## Streptozotocin on a high-fat diet: lipid changes in mouse dorsal root ganglia at 24 weeks

Male C57BL/6 mice were fed a 60% fat diet from 5 weeks of age, and some received low-dose streptozotocin at 12 weeks to destroy pancreatic beta cells and induce hyperglycemia. Dorsal root ganglia, which contain the sensory neurons affected in diabetic neuropathy, were collected at 24 weeks and analysed by positive-ion LC-MS lipidomics.

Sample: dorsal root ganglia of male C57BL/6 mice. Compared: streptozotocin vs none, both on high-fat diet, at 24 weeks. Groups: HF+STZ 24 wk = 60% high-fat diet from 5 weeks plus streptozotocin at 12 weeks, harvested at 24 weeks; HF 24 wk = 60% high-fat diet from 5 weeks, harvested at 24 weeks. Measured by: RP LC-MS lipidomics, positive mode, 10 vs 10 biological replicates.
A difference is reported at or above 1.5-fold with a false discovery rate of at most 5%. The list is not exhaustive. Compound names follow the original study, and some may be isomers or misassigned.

Of 388 compounds compared, none was higher and 1 lower in “HF+STZ 24 wk” than in “HF 24 wk”.

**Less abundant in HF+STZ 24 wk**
LPC 18:3 [3.4x, 10/10 agree]

One lipid passes the test: LPC 18:3, which is 3.4-fold lower in streptozotocin-treated mice.